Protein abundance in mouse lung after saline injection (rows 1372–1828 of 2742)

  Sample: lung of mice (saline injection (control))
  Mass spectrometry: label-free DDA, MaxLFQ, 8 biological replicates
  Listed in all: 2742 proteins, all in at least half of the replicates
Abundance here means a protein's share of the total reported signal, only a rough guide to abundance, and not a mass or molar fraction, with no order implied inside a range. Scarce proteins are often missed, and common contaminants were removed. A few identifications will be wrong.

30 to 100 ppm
  Aars1
  Abcf1
  Abi1
  Ablim1
  Acad8
  Acap2
  Acox1
  Acp6
  Acsf2
  Acsl4
  Actr10
  Afap1l1
  Afm
  Agk
  Agrn
  Aldh16a1
  Aldh1l1
  Aldh3b1
  Aldh7a1
  Ankrd44
  Aox3
  Ap1g1
  Ap1m1
  Ap3b1
  Ap3d1
  Apex1
  Api5
  Arap1
  Arhgef12
  Arhgef2
  Arl6ip5
  Armc1
  Armc10
  Arpin
  Asl
  Atg5
  Atg7
  Atox1
  Atp2b4
  Atp5pf
  Atp6v1d
  Bcap29
  Bicd2
  Bpnt1
  Btf3
  C8b
  Ca8
  Cab39
  Camk2g
  Camp
  Cars1
  Caskin2
  Cbx1
  Ccar2
  Cd151
  Cd200
  Cd2ap
  Cd38
  Cd44
  Cdc42bpb
  Cdc42bpg
  Cds2
  Cdv3
  Cfd
  Cfi
  Cgn
  Chd4
  Chmp1b1
  Chmp2a
  Chmp3
  Cisd1
  Clta
  Cnpy2
  Col14a1
  Col18a1
  Col1a1
  Col1a2
  Col4a1
  Col4a2
  Col6a2
  Colec12
  Colgalt1
  Cope
  Cops3
  Cops8
  Coro7
  Cox7a2
  Cox7c
  Cpm
  Crat
  Crkl
  Crlf3
  Cryl1
  Cryz
  Csde1
  Csk
  Csrp2
  Cul5
  Cxcl15
  Cyp2s1
  Cyth3
  Czib
  Dbt
  Dcps
  Dctn4
  Ddi2
  Ddx19a
  Ddx21
  Denr
  Dhrs1
  Dmd
  Dock9
  Ech1
  Echdc2
  Eci2
  Ecpas
  Edc4
  Efnb1
  Eftud2
  Egfr
  Eif2a
  Eif2s2
  Eif3e
  Eif4a2
  Eif4g2
  Elane
  Eloc
  Emc2
  Emc7
  Eno3
  Epb42
  Epcam
  Epn1
  Eps15
  Eps15l1
  Eps8l1
  Erap1
  Erbin
  Erc1
  Ergic1
  Erlin2
  Ero1a
  Etf1
  Evl
  Evpl
  Exoc8
  F13a1
  Fah
  FAM120A
  Farp1
  Farsa
  Fbn1
  Fermt3
  Fetub
  Fis1
  Flii
  Flnc
  Fn3krp
  Fnbp1l
  Fxr1
  G3bp2
  Gart
  Gbp7
  Gfpt1
  Glo1
  Gls
  Gltp
  Gmfg
  Gmppb
  Gmps
  Gng2
  Gpt
  Gpx7
  Gsdmd
  Gsr
  Gss
  Gstm5
  Gstz1
  Gtpbp1
  H2-Eb1
  Hacd3
  Hagh
  Hcfc1
  Hgs
  Hmgb3
  Hmgcl
  Hnrnpa0
  Hnrnpll
  Hnrnpul1
  Hrg
  Hsd17b12
  Hspa4l
  Hsph1
  Iah1
  Iars1
  Ighm
  Impa1
  Impdh2
  Ipo5
  Ipo7
  Itga2
  Itga2b
  Itga6
  Itgav
  Itgb5
  Itih1
  Itih2
  Klc1
  Ktn1
  Lactb
  Ldb3
  Lgals3bp
  Lmcd1
  Lmf2
  Lonp1
  Lrrc47
  Lrrfip2
  Ltbp4
  Ly6c1
  Macroh2a1
  Man2b1
  Map1lc3b
  Map2k2
  Map2k3
  Map2k4
  Mapk14
  Mapkapk2
  Mapre2
  Mapre3
  Mat2b
  Mbnl1
  Mccc2
  Mesd
  Mical1
  Mlec
  Mob1b
  Mpc2
  Mpp1
  Mta2
  Mtch1
  Mtch2
  Mtpn
  Myh1
  Myo18a
  Myzap
  Naga
  Napa
  Napg
  Nck1
  Ndufa11
  Ndufa2
  Ndufb9
  Ndufc2
  Ndufs5
  Ndufs7
  Necap2
  Nes
  Nexn
  Nhlrc2
  Nisch
  Nit1
  Nme3
  Nmt1
  Nomo1
  Npnt
  Nucks1
  Numb
  Nup93
  Ociad1
  Ocln
  Ogt
  Opa1
  Oplah
  Osbp
  Oxsr1
  P4ha1
  Pabpn1
  Pafah1b3
  Pals1
  Parvb
  Pccb
  Pcna
  Pcyt1a
  Pdap1
  Pdcd4
  Pdhx
  Pdlim7
  Pds5b
  Pdxdc1
  Peak1
  Pfas
  Pfkp
  Pgp
  Phgdh
  Pip4k2c
  Pitpnb
  Pkn1
  Plaa
  Pld4
  Plek
  Plpbp
  Plxnb2
  Pmm2
  Pmpca
  Pnn
  Pnpo
  Poglut3
  Ppfibp1
  Ppil1
  Ppm1a
  Ppp1r12b
  Ppp1r12c
  Ppp1r21
  Ppp1r7
  Ppp5c
  Ppp6c
  Ppp6r3
  Ppt1
  Prkaca
  Prkca
  Prkcd
  Prkg1
  Prps2
  Prpsap1
  Prrc1
  Psmb5
  Psmd9
  Ptgs1
  Ptpn6
  Ptprc
  Ptprm
  Pxdn
  Pygl
  Rab12
  Rad23b
  Raly
  Ramp2
  Rap2a
  Rbbp4
  Rbp1
  Rbpms
  Rela
  Rer1
  Rheb
  Rhot1
  Rimoc1
  Rnase4
  Rpl22l1
  Rpl32
  Rpl36a
  Rpl37a
  Rps6ka1
  Saa4
  Sae1
  Safb
  Sarg
  Sarnp
  Scamp1
  Scel
  Scfd1
  Sdf2
  Sdf2l1
  Sec13
  Sec14l4
  Sec23b
  Sec62
  Sf1
  Sf3a1
  Sf3a2
  Sf3b6
  Sftpd
  Sh3gl1
  Slc25a20
  Slc34a2
  Slc39a7
  Smarcc2
  Smc1a
  Smu1
  Snrnp70
  Snrpa1
  Snrpb2
  Snx9
  Soat1
  Sorbs1
  Sord
  Spag9
  Specc1l
  Src
  Srl
  Srp68
  Srpra
  Srsf10
  Srsf5
  Stim1
  Stk3
  Strn
  Stt3a
  Stt3b
  Stx11
  Stx4
  Stx7
  Stxbp3
  Sugt1
  Sun2
  Svil
  Synm
  Tacstd2
  Tapbp
  Tbcb
  Thop1
  Tiprl
  Tm9sf2
  Tm9sf4
  Tmcc2
  Tmco1
  Tmed4
  Tmem109
  Tnnt3
  Tollip
  Tomm70
  Tp53bp2
  Tpp2
  Tpr
  Trap1
  Triobp
  Tsfm
  Tsnax
  Ttll12
  Ttn
  Txnrd1
  U2af1
  U2af2
  U2surp
  Uba3
  Ubap2l
  Ube2k
  Ube2m
  Ube2o
  Ubr4
  Ubxn1
  Uchl1
  Ufc1
  Upf1
  Usp9x
  Vac14
  Vps13c
  Vps25
  Vps26a
  Vps26b
  Vps28
  Vps29
  Vps36
  Vwf
  Wasf2
  Xrn2
  Yars1
  Zmpste24